## Proteome of differentiated human bronchial epithelial cells cultured at air-liquid interface (rows 1–383 of 1916)

Primary bronchial epithelial cells from healthy human lung donors were grown at an air-liquid interface, where they differentiate into a layered airway lining with ciliated and secretory cells. Cultures were mock-infected or infected with rhinovirus C15, a common cold virus linked to flares of asthma and other airway diseases, and whole inserts were lysed at 4, 12 and 24 hours. This page pools all infection states and time points into one picture of what the cultured airway epithelium contains.

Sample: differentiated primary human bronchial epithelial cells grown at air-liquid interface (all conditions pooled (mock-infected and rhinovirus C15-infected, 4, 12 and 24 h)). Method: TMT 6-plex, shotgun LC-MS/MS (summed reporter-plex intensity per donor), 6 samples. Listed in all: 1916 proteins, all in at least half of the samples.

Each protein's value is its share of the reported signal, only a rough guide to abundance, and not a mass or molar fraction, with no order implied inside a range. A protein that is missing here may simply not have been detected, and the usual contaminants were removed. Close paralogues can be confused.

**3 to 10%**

| Gene name | Name |
| --- | --- |
| KRT19 | Keratin, type I cytoskeletal 19 |

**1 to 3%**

| Gene | Name |
| --- | --- |
| ACTG1 | Actin, cytoplasmic 2 |
| ALDH1A1 | Aldehyde dehydrogenase 1A1 |
| ANXA2/ANXA2P2 | Annexin A2 |
| GSTA2 | Glutathione S-transferase A2 |
| H2BC18/H2BC15/H2BC9/… | Histone H2B type 2-F |
| H3-3A/H3-5 | Histone H3.3 |
| H4C1 | Histone H4 |
| HSP90AA1 | Heat shock protein HSP 90-alpha |
| HSPA1B/HSPA1A | Heat shock 70 kDa protein 1B |
| KRT8 | Keratin, type II cytoskeletal 8 |
| PKM | Pyruvate kinase PKM |
| PRDX5 | Peroxiredoxin-5, mitochondrial |
| SCGB1A1 | Uteroglobin |
| TUBA1A | Tubulin alpha-1A chain |
| TUBB4B/TUBB4A | Tubulin beta-4B chain |

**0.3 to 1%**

| Gene | Protein name |
| --- | --- |
| AHNAK | Neuroblast differentiation-associated protein AHNAK |
| ALDH3A1 | Aldehyde dehydrogenase, dimeric NADP-preferring |
| ALOX15 | Polyunsaturated fatty acid lipoxygenase ALOX15 |
| ANXA1 | Annexin A1 |
| ANXA5 | Annexin A5 |
| ATP5F1A | ATP synthase F(1) complex subunit alpha, mitochondrial |
| ATP5F1B | ATP synthase F(1) complex subunit beta, mitochondrial |
| BPIFB1 | BPI fold-containing family B member 1 |
| CAPS | Calcyphosin |
| CLTC | Clathrin heavy chain 1 |
| CTSD | Cathepsin D |
| EEF1A1P5/EEF1A1 | Putative elongation factor 1-alpha-like 3 |
| EEF2 | Elongation factor 2 |
| ENO1 | Alpha-enolase |
| EZR | Ezrin |
| GAPDH | Glyceraldehyde-3-phosphate dehydrogenase |
| GSTP1 | Glutathione S-transferase P |
| H1-5 | Histone H1.5 |
| HNRNPA2B1 | Heterogeneous nuclear ribonucleoproteins A2/B1 |
| HNRNPU | Heterogeneous nuclear ribonucleoprotein U |
| HSP90AB1 | Heat shock protein HSP 90-beta |
| HSPA8 | Heat shock cognate 71 kDa protein |
| HSPB1 | Heat shock protein beta-1 |
| KRT7 | Keratin, type II cytoskeletal 7 |
| MYH9 | Myosin-9 |
| NPM1 | Nucleophosmin |
| PLEC | Plectin |
| PPIA | Peptidyl-prolyl cis-trans isomerase A |
| PRDX1 | Peroxiredoxin-1 |
| RPS9 | Small ribosomal subunit protein uS4 |
| S100A11 | Protein S100-A11 |
| S100A6 | Protein S100-A6 |
| TKT | Transketolase |
| TPI1 | Triosephosphate isomerase |
| TPPP3 | Tubulin polymerization-promoting protein family member 3 |
| TXN | Thioredoxin |
| UBA1 | Ubiquitin-like modifier-activating enzyme 1 |
| VCP | Transitional endoplasmic reticulum ATPase |

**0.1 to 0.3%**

| Gene | Name |
| --- | --- |
| ACO2 | Aconitate hydratase, mitochondrial |
| ACTN4 | Alpha-actinin-4 |
| ADH1C/ADH1A | Alcohol dehydrogenase 1C |
| ADH7 | All-trans-retinol dehydrogenase [NAD(+)] ADH7 |
| AGR2 | Anterior gradient protein 2 homolog |
| AK1 | Adenylate kinase isoenzyme 1 |
| AKR1C1 | Aldo-keto reductase family 1 member C1 |
| ALCAM | CD166 antigen |
| ALDOA | Fructose-bisphosphate aldolase A |
| ANXA11 | Annexin A11 |
| ANXA4 | Annexin A4 |
| ASAH1 | Acid ceramidase |
| ATP1A1 | Sodium/potassium-transporting ATPase subunit alpha-1 |
| ATP2A2 | Sarcoplasmic/endoplasmic reticulum calcium ATPase 2 |
| ATP5PD | ATP synthase peripheral stalk subunit d, mitochondrial |
| BPIFA1 | BPI fold-containing family A member 1 |
| CALM3/CALM2/CALM1 | Calmodulin-3 |
| CALR | Calreticulin |
| CAND1 | Cullin-associated NEDD8-dissociated protein 1 |
| CANX | Calnexin |
| CAPN1 | Calpain-1 catalytic subunit |
| CAPN2 | Calpain-2 catalytic subunit |
| CAPNS1 | Calpain small subunit 1 |
| CBR1 | Carbonyl reductase [NADPH] 1 |
| CCT2 | T-complex protein 1 subunit beta |
| CCT3 | T-complex protein 1 subunit gamma |
| CCT6A | T-complex protein 1 subunit zeta |
| CDC42 | Cell division control protein 42 homolog |
| CES1 | Liver carboxylesterase 1 |
| CFL1 | Cofilin-1 |
| CKB | Creatine kinase B-type |
| CLIC1 | Chloride intracellular channel protein 1 |
| CNDP2 | Cytosolic non-specific dipeptidase |
| CROCC | Rootletin |
| CSTB | Cystatin-B |
| CTNNA1 | Catenin alpha-1 |
| DBI | Acyl-CoA-binding protein |
| DDX17 | Probable ATP-dependent RNA helicase DDX17 |
| DSP | Desmoplakin |
| DYNC1H1 | Cytoplasmic dynein 1 heavy chain 1 |
| ECHS1 | Enoyl-CoA hydratase, mitochondrial |
| EEF1G | Elongation factor 1-gamma |
| EIF4A2 | Eukaryotic initiation factor 4A-II |
| EPHX1 | Epoxide hydrolase 1 |
| FABP5 | Fatty acid-binding protein 5 |
| FLNB | Filamin-B |
| GDI2 | Rab GDP dissociation inhibitor beta |
| GPI | Glucose-6-phosphate isomerase |
| GSN | Gelsolin |
| H1-4 | Histone H1.4 |
| H2AX | Histone H2AX |
| HADHA | Trifunctional enzyme subunit alpha, mitochondrial |
| HMGB1 | High mobility group protein B1 |
| HNRNPA1/HNRNPA1L2 | Heterogeneous nuclear ribonucleoprotein A1 |
| HNRNPC | Heterogeneous nuclear ribonucleoproteins C1/C2 |
| HNRNPD | Heterogeneous nuclear ribonucleoprotein D0 |
| HNRNPF | Heterogeneous nuclear ribonucleoprotein F |
| HNRNPK | Heterogeneous nuclear ribonucleoprotein K |
| HNRNPM | Heterogeneous nuclear ribonucleoprotein M |
| HSP90B1 | Endoplasmin |
| HSPA5 | Endoplasmic reticulum chaperone BiP |
| HSPA9 | Stress-70 protein, mitochondrial |
| HSPD1 | 60 kDa heat shock protein, mitochondrial |
| HSPE1 | 10 kDa heat shock protein, mitochondrial |
| HSPH1 | Heat shock protein 105 kDa |
| IDH1 | Isocitrate dehydrogenase [NADP] cytoplasmic |
| IDH2 | Isocitrate dehydrogenase [NADP], mitochondrial |
| IQGAP1 | Ras GTPase-activating-like protein IQGAP1 |
| KRT18 | Keratin, type I cytoskeletal 18 |
| LDHB | L-lactate dehydrogenase B chain |
| LGALS3 | Galectin-3 |
| LGALS3BP | Galectin-3-binding protein |
| LGALS7 | Galectin-7 |
| LMNA | Prelamin-A/C |
| LMNB1 | Lamin-B1 |
| MACROH2A1 | Core histone macro-H2A.1 |
| MDH1 | Malate dehydrogenase, cytoplasmic |
| MDH2 | Malate dehydrogenase, mitochondrial |
| MIF | Macrophage migration inhibitory factor |
| MVP | Major vault protein |
| MYL6 | Myosin light polypeptide 6 |
| NANS | N-acetylneuraminate-9-phosphate synthase |
| NCL | Nucleolin |
| NME2/NME1 | Nucleoside diphosphate kinase B |
| P4HB | Protein disulfide-isomerase |
| PARK7 | Parkinson disease protein 7 |
| PCBP1 | Poly(rC)-binding protein 1 |
| PDIA3 | Protein disulfide-isomerase A3 |
| PDLIM1 | PDZ and LIM domain protein 1 |
| PEBP1 | Phosphatidylethanolamine-binding protein 1 |
| PFN1 | Profilin-1 |
| PGAM1/PGAM2 | Phosphoglycerate mutase 1 |
| PGD | 6-phosphogluconate dehydrogenase, decarboxylating |
| PGK1 | Phosphoglycerate kinase 1 |
| PLS1 | Plastin-1 |
| PRDX6 | Peroxiredoxin-6 |
| PRKDC | DNA-dependent protein kinase catalytic subunit |
| PTBP1 | Polypyrimidine tract-binding protein 1 |
| RAB1A | Ras-related protein Rab-1A |
| RACK1 | Small ribosomal subunit protein RACK1 |
| RAN | GTP-binding nuclear protein Ran |
| RBMX | RNA-binding motif protein, X chromosome |
| RNH1 | Ribonuclease inhibitor |
| RPL4 | Large ribosomal subunit protein uL4 |
| RPLP0 | Large ribosomal subunit protein uL10 |
| RPLP1 | Large ribosomal subunit protein P1 |
| RPS27A | Ubiquitin-ribosomal protein eS31 fusion protein |
| RPS4X | Small ribosomal subunit protein eS4, X isoform |
| RPSA | Small ribosomal subunit protein uS2 |
| RUVBL1 | RuvB-like 1 |
| RUVBL2 | RuvB-like 2 |
| SAMHD1 | Deoxynucleoside triphosphate triphosphohydrolase SAMHD1 |
| SELENBP1 | Methanethiol oxidase |
| SERPINB1 | Leukocyte elastase inhibitor |
| SERPINB5 | Serpin B5 |
| SFN | 14-3-3 protein sigma |
| SFPQ | Splicing factor, proline- and glutamine-rich |
| SLC25A6 | ADP/ATP translocase 3 |
| SOD1 | Superoxide dismutase [Cu-Zn] |
| SPATA18 | Mitochondria-eating protein |
| SPTAN1 | Spectrin alpha chain, non-erythrocytic 1 |
| SPTBN1 | Spectrin beta chain, non-erythrocytic 1 |
| TAGLN2 | Transgelin-2 |
| TALDO1 | Transaldolase |
| TGM2 | Protein-glutamine gamma-glutamyltransferase 2 |
| TKFC | Triokinase/FMN cyclase |
| TMT1A | Thiol S-methyltransferase TMT1A |
| TUBA1B | Tubulin alpha-1B chain |
| TUBB | Tubulin beta chain |
| TUBB8 | Tubulin beta-8 chain |
| TUFM | Elongation factor Tu, mitochondrial |
| UGP2 | UTP--glucose-1-phosphate uridylyltransferase |
| VDAC1 | Non-selective voltage-gated ion channel VDAC1 |
| VDAC2 | Non-selective voltage-gated ion channel VDAC2 |
| XRCC5 | X-ray repair cross-complementing protein 5 |
| XRCC6 | X-ray repair cross-complementing protein 6 |
| YWHAE | 14-3-3 protein epsilon |
| YWHAZ | 14-3-3 protein zeta/delta |

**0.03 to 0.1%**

| Symbol | Name |
| --- | --- |
| ABHD14B | Putative protein-lysine deacylase ABHD14B |
| ACADVL | Very long-chain specific acyl-CoA dehydrogenase, mitochondrial |
| ACP1 | Low molecular weight phosphotyrosine protein phosphatase |
| ACTA1/ACTC1/ACTG2/… | Actin, alpha skeletal muscle |
| ADH5 | Alcohol dehydrogenase class-3 |
| AGR3 | Anterior gradient protein 3 |
| AHCY | Adenosylhomocysteinase |
| AKR1A1 | Aldo-keto reductase family 1 member A1 |
| ALDH2 | Aldehyde dehydrogenase, mitochondrial |
| ALDH3B1 | Aldehyde dehydrogenase family 3 member B1 |
| ALDH9A1 | 4-trimethylaminobutyraldehyde dehydrogenase |
| ANP32A | Acidic leucine-rich nuclear phosphoprotein 32 family member A |
| ANXA7 | Annexin A7 |
| AP1B1 | AP-1 complex subunit beta-1 |
| APEX1 | DNA repair nuclease/redox regulator APEX1 |
| APRT | Adenine phosphoribosyltransferase |
| ARF1 | ADP-ribosylation factor 1 |
| ARHGAP18 | Rho GTPase-activating protein 18 |
| ARPC4 | Actin-related protein 2/3 complex subunit 4 |
| ASS1 | Argininosuccinate synthase |
| ATP5F1C | ATP synthase F(1) complex subunit gamma, mitochondrial |
| ATP5PO | ATP synthase peripheral stalk subunit OSCP, mitochondrial |
| C1orf87 | Uncharacterized protein C1orf87 |
| CAP1 | Adenylyl cyclase-associated protein 1 |
| CAST | Calpastatin |
| CCT4 | T-complex protein 1 subunit delta |
| CCT5 | T-complex protein 1 subunit epsilon |
| CCT7 | T-complex protein 1 subunit eta |
| CCT8 | T-complex protein 1 subunit theta |
| CD9 | CD9 antigen |
| CIMAP1B | Ciliary microtubule associated protein 1B |
| COMT | Catechol O-methyltransferase |
| CRIP1 | Cysteine-rich protein 1 |
| CRIP2 | Cysteine-rich protein 2 |
| CROCC2 | Ciliary rootlet coiled-coil protein 2 |
| CS | Citrate synthase, mitochondrial |
| CTNND1 | Catenin delta-1 |
| CTSB | Cathepsin B |
| CTSC | Dipeptidyl peptidase 1 |
| CYB5R1 | NADH-cytochrome b5 reductase 1 |
| CYCS | Cytochrome c |
| DDOST | Dolichyl-diphosphooligosaccharide--protein glycosyltransferase 48 kDa subunit |
| DDX1 | ATP-dependent RNA helicase DDX1 |
| DDX39B/DDX39A | Spliceosome RNA helicase DDX39B |
| DDX5 | Probable ATP-dependent RNA helicase DDX5 |
| DECR1 | 2,4-dienoyl-CoA reductase [(3E)-enoyl-CoA-producing], mitochondrial |
| DHX9 | ATP-dependent RNA helicase A |
| DLD | Dihydrolipoyl dehydrogenase, mitochondrial |
| DNAH5 | Dynein axonemal heavy chain 5 |
| DYNLL1 | Dynein light chain 1, cytoplasmic |
| ECH1 | Delta(3,5)-Delta(2,4)-dienoyl-CoA isomerase, mitochondrial |
| EIF4H | Eukaryotic translation initiation factor 4H |
| EIF5A/EIF5AL1 | Eukaryotic translation initiation factor 5A-1 |
| EPPK1 | Epiplakin |
| EPRS1 | Bifunctional glutamate/proline--tRNA ligase |
| ERICH3 | Glutamate-rich protein 3 |
| ERP29 | Endoplasmic reticulum resident protein 29 |
| ESD | S-formylglutathione hydrolase |
| FAHD1 | Oxaloacetate tautomerase FAHD1, mitochondrial |
| FASN | Fatty acid synthase |
| FDXR | NADPH:adrenodoxin oxidoreductase, mitochondrial |
| GANAB | Neutral alpha-glucosidase AB |
| GCLC | Glutamate--cysteine ligase catalytic subunit |
| GLO1 | Lactoylglutathione lyase |
| GLOD4 | Glyoxalase domain-containing protein 4 |
| GNAI2 | Guanine nucleotide-binding protein G(i) subunit alpha-2 |
| GNB2 | Guanine nucleotide-binding protein G(I)/G(S)/G(T) subunit beta-2 |
| GOT2 | Aspartate aminotransferase, mitochondrial |
| GPD2 | Glycerol-3-phosphate dehydrogenase, mitochondrial |
| GPX1 | Glutathione peroxidase 1 |
| GSR | Glutathione reductase, mitochondrial |
| H1-0 | Histone H1.0 |
| H1-2 | Histone H1.2 |
| H1-3 | Histone H1.3 |
| H2AC20/H2AJ | Histone H2A type 2-C |
| H2AZ2/H2AZ1 | Histone H2A.V |
| H2BC21/H2BC3/H2BC17/… | Histone H2B type 2-E |
| H3C15 | Histone H3.2 |
| HEXB | Beta-hexosaminidase subunit beta |
| HINT1 | Adenosine 5'-monophosphoramidase HINT1 |
| HK1 | Hexokinase-1 |
| HMGN2 | Non-histone chromosomal protein HMG-17 |
| HNRNPA0 | Heterogeneous nuclear ribonucleoprotein A0 |
| HNRNPA3 | Heterogeneous nuclear ribonucleoprotein A3 |
| HNRNPH1 | Heterogeneous nuclear ribonucleoprotein H |
| HNRNPL | Heterogeneous nuclear ribonucleoprotein L |
| HP1BP3 | Heterochromatin protein 1-binding protein 3 |
| HSPA4 | Heat shock 70 kDa protein 4 |
| HSPA6/HSPA7 | Heat shock 70 kDa protein 6 |
| ILF2 | Interleukin enhancer-binding factor 2 |
| ILF3 | Interleukin enhancer-binding factor 3 |
| JUP | Junction plakoglobin |
| KHSRP | Far upstream element-binding protein 2 |
| KPNB1 | Importin subunit beta-1 |
| KTN1 | Kinectin |
| LAP3 | Cytosol aminopeptidase |
| LDHA | L-lactate dehydrogenase A chain |
| LTA4H | Leukotriene A-4 hydrolase |
| MATR3 | Matrin-3 |
| MUC5B | Mucin-5B |
| MYH14 | Myosin-14 |
| MYL12A/MYL12B/MYL9 | Myosin regulatory light chain 12A |
| NONO | Non-POU domain-containing octamer-binding protein |
| NPEPPS | Puromycin-sensitive aminopeptidase |
| NQO1 | NAD(P)H dehydrogenase [quinone] 1 |
| NUCB2 | Nucleobindin-2 |
| OTUB1 | Ubiquitin thioesterase OTUB1 |
| PABPC1 | Polyadenylate-binding protein 1 |
| PCBP2 | Poly(rC)-binding protein 2 |
| PDCD6IP | Programmed cell death 6-interacting protein |
| PDIA4 | Protein disulfide-isomerase A4 |
| PDIA6 | Protein disulfide-isomerase A6 |
| PGLS | 6-phosphogluconolactonase |
| PHB1 | Prohibitin 1 |
| PHB2 | Prohibitin-2 |
| PHGDH | D-3-phosphoglycerate dehydrogenase |
| PIGR | Polymeric immunoglobulin receptor |
| PLIN3 | Perilipin-3 |
| POR | NADPH--cytochrome P450 reductase |
| PPA1 | Inorganic pyrophosphatase |
| PPIB | Peptidyl-prolyl cis-trans isomerase B |
| PPL | Periplakin |
| PPP1CB | Serine/threonine-protein phosphatase PP1-beta catalytic subunit |
| PPP2R1A | Serine/threonine-protein phosphatase 2A 65 kDa regulatory subunit A alpha isoform |
| PRDX2 | Peroxiredoxin-2 |
| PSAP | Prosaposin |
| PSMA4 | Proteasome subunit alpha type-4 |
| PSME1 | Proteasome activator complex subunit 1 |
| PTGES3 | Prostaglandin E synthase 3 |
| PYGB | Glycogen phosphorylase, brain form |
| RAB7A | Ras-related protein Rab-7a |
| RAP1B/RAP1BL | Ras-related protein Rap-1b |
| RBMXL3 | RNA-binding motif protein, X-linked-like-3 |
| RHOA | Transforming protein RhoA |
| RNPEP | Aminopeptidase B |
| RPL10 | Large ribosomal subunit protein uL16 |
| RPL10A | Large ribosomal subunit protein uL1 |
| RPL11 | Large ribosomal subunit protein uL5 |
| RPL12 | Large ribosomal subunit protein uL11 |
| RPL13 | Large ribosomal subunit protein eL13 |
| RPL14 | Large ribosomal subunit protein eL14 |
| RPL18 | Large ribosomal subunit protein eL18 |
| RPL23 | Large ribosomal subunit protein uL14 |
| RPL3 | Large ribosomal subunit protein uL3 |
| RPL6 | Large ribosomal subunit protein eL6 |
| RPL7 | Large ribosomal subunit protein uL30 |
| RPL8 | Large ribosomal subunit protein uL2 |
| RPL9 | Large ribosomal subunit protein uL6 |
| RPLP2 | Large ribosomal subunit protein P2 |
| RPN1 | Dolichyl-diphosphooligosaccharide--protein glycosyltransferase subunit 1 |
| RPS11 | Small ribosomal subunit protein uS17 |
| RPS12 | Small ribosomal subunit protein eS12 |
| RPS13 | Small ribosomal subunit protein uS15 |
| RPS16 | Small ribosomal subunit protein uS9 |
| RPS19 | Small ribosomal subunit protein eS19 |
| RPS2 | Small ribosomal subunit protein uS5 |
| RPS25 | Small ribosomal subunit protein eS25 |
| RPS3 | Small ribosomal subunit protein uS3 |
| RPS3A | Small ribosomal subunit protein eS1 |
| RPS5 | Small ribosomal subunit protein uS7 |
| RPS7 | Small ribosomal subunit protein eS7 |
| RPS8 | Small ribosomal subunit protein eS8 |
| RTRAF | RNA transcription, translation and transport factor protein |
| S100A10 | Protein S100-A10 |
| SEPTIN2 | Septin-2 |
| SERPINB6 | Serpin B6 |
| SET/SETSIP | Protein SET |
| SLC25A3 | Solute carrier family 25 member 3 |
| SLC25A5 | ADP/ATP translocase 2 |
| SLPI | Antileukoproteinase |
| SOD2 | Superoxide dismutase [Mn], mitochondrial |
| SPAG6 | Sperm-associated antigen 6 |
| SRI | Sorcin |
| SRSF1 | Serine/arginine-rich splicing factor 1 |
| SRSF3 | Serine/arginine-rich splicing factor 3 |
| SSB | Lupus La protein |
| ST13/ST13P4/ST13P5 | Hsc70-interacting protein |
| STIP1 | Stress-induced-phosphoprotein 1 |
| SYNCRIP | Heterogeneous nuclear ribonucleoprotein Q |
| TCP1 | T-complex protein 1 subunit alpha |
| TMED10 | Transmembrane emp24 domain-containing protein 10 |
| TPM3 | Tropomyosin alpha-3 chain |
| TRIM28 | Transcription intermediary factor 1-beta |
| U2AF2 | Splicing factor U2AF 65 kDa subunit |
| UBE2L3/UBE2L5 | Ubiquitin-conjugating enzyme E2 L3 |
| UBE2N/UBE2NL | Ubiquitin-conjugating enzyme E2 N |
| UFC1 | Ubiquitin-fold modifier-conjugating enzyme 1 |
| UGDH | UDP-glucose 6-dehydrogenase |
| UQCRC1 | Cytochrome b-c1 complex subunit 1, mitochondrial |
| VDAC3 | Non-selective voltage-gated ion channel VDAC3 |
| WDR1 | WD repeat-containing protein 1 |

Keratins 19, 8 and 7 sit near the top, as expected for simple and luminal airway epithelium, alongside uteroglobin (SCGB1A1), the main secretory product of club cells. Ciliated-cell proteins such as TPPP3 and calcyphosin are also prominent, and the detoxifying enzymes ALDH1A1, ALDH3A1 and glutathione S-transferases A2 and P are abundant, in keeping with bronchial epithelium. Because mock and virus-infected cultures are combined, the ranking reflects the epithelium as a whole rather than any infection response.